Ank3, Ankyrin-3 in Rattus norvegicus [O70511]

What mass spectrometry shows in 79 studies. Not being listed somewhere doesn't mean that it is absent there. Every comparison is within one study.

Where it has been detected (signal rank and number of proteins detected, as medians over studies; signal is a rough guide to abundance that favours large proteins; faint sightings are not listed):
lateral septum: rank 85 of 3800 (1 study)
cerebellum molecular layer: rank 320 of 5100 (1 study)
heart ventricle: rank 240 of 2100 (1 study)
medial prefrontal cortex: rank 390 of 4500 (1 study)
primitive heart tube: rank 500 of 7100 (1 study)
cerebellar white matter: rank 420 of 4900 (1 study)
frontal cortex: rank 520 of 5800 (2 studies, 220 to 820)
medial amygdala: rank 460 of 4500 (1 study)
nucleus accumbens: rank 540 of 5900 (2 studies, 470 to 620)
neocortex: rank 490 of 3300 (1 study)
spleen: rank 480 of 2600 (1 study)
right atrium: rank 750 of 5700 (1 study)
left atrium: rank 780 of 5600 (1 study)
brain: rank 610 of 3300 (8 studies, middle half 500 to 920)
hippocampus: rank 680 of 4000 (9 studies, middle half 410 to 780)
heart left ventricle: rank 670 of 3300 (4 studies, 74 to 1900)
neurointermediate lobe of pituitary: rank 1000 of 7400 (2 studies, 620 to 1400)
left ventricle: rank 890 of 5400 (1 study)
right ventricle: rank 900 of 5300 (1 study)
kidney: rank 810 of 4000 (6 studies, 410 to 1300)
cardiomyocytes: rank 780 of 3500 (4 studies, 230 to 1600)
cerebral cortex: rank 840 of 3900 (1 study)
spinal cord: rank 1000 of 5500 (4 studies, 780 to 1400)
INS-1 cells: rank 1000 of 5000 (1 study)
atrial cardiomyocytes: rank 980 of 4400 (1 study)
prostate: rank 1000 of 3900 (1 study)
cardiomyocyte-neuron co-culture: rank 830 of 2500 (1 study)
muscle: rank 640 of 1400 (1 study)
skeletal muscle: rank 900 of 2600 (2 studies, 560 to 1200)
submandibular gland: rank 1300 of 4700 (1 study)
INS-1 832/13 cells: rank 1100 of 3200 (1 study)
heart: rank 1100 of 3100 (12 studies, middle half 810 to 1300)
lung: rank 1400 of 5100 (3 studies, 830 to 1700)
cortical neurons: rank 1500 of 4700 (1 study)
kidney tubules: rank 1800 of 5900 (1 study)
testis: rank 1300 of 2900 (3 studies, 1200 to 3100)
heart primordium: rank 2000 of 7200 (1 study)
INS-1E cells: rank 2000 of 6300 (2 studies, 1400 to 2500)
spinal dorsal horn: rank 1100 of 1700 (1 study)
visual cortex: rank 1200 of 1900 (1 study)
oligodendrocyte precursor cells: rank 1900 of 3400 (1 study)
glomerulus: rank 2500 of 6200 (1 study)
cardiac fibroblasts: rank 1800 of 2800 (1 study)
R28 cells: rank 2300 of 4200 (1 study)
bone marrow mesenchymal stromal cells: rank 5100 of 7300 (1 study)

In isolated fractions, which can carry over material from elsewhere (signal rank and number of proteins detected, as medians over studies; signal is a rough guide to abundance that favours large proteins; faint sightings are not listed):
frontal cortex, synaptosomes: rank 150 of 6700 (1 study)
prefrontal cortex, synaptosomes: rank 120 of 1800 (1 study)
juxtamedullary renal cortex, depleted of abundant proteins: rank 230 of 1500 (1 study)
hippocampus, synaptoneurosomes: rank 380 of 3800 (1 study)
outer renal cortex, depleted of abundant proteins: rank 240 of 1500 (1 study)
cultured neuronal cells, culture medium: rank 370 of 2900 (1 study)
INS-1E cells, nucleus: rank 840 of 9300 (1 study)
striatum, membranes: rank 570 of 2400 (1 study)
cultured neurons, membranes: rank 590 of 2300 (1 study)
hippocampus, synaptosomes: rank 600 of 2100 (1 study)
INS-1E cells, membranes: rank 1900 of 9300 (1 study)

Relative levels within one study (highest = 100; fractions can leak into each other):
brain 100, kidney 74, spleen 40, skeletal muscle 33, down to liver 12
kidney 100, skeletal muscle 37, lung 25, testis 11
fractions of INS-1E cells: nucleus 100, membranes 22, whole 15, cytoplasm 10

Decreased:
Tbx18 transduction vs GFP transduction [neonatal rat ventricular myocytes in culture]: 1.6× (n=5)

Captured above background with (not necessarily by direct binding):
full-length NF186-BirA* vs NF186ΔFIGQY-BirA* pull-down [streptavidin pull-downs from cultured rat hippocampal neurons expressing NF186-BirA* chimeras]: 76× (n=3)

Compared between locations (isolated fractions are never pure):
synaptic vesicle fraction vs synaptosome fraction [Rattus norvegicus brain]: 17× lower (n=3)
cardiac fibroblasts vs cardiomyocytes [Rattus norvegicus]: 2.7× lower (n=3)
cytoplasm vs total lysate [Rattus norvegicus INS-1E cells]: 1.9× lower (n=3)
nucleus vs total lysate [Rattus norvegicus INS-1E cells]: 6× higher (n=3)
kidney vs lung [Rattus norvegicus]: 4.1× higher (n=8, technical repeats)
tubules vs glomeruli, after ex vivo perifusion [Rattus norvegicus]: 2.2× higher (n=3)
liver vs brain [Rattus norvegicus]: 8.4× lower (n=8, technical repeats)
lung vs kidney [Rattus norvegicus]: 4.2× lower (n=4)
skeletal muscle vs liver, both fresh frozen [Rattus norvegicus]: 1.9× higher (n=4)
leg muscle vs kidney [Rattus norvegicus]: 2.4× lower (n=4)
testis vs kidney [Rattus norvegicus]: 8.6× lower (n=4)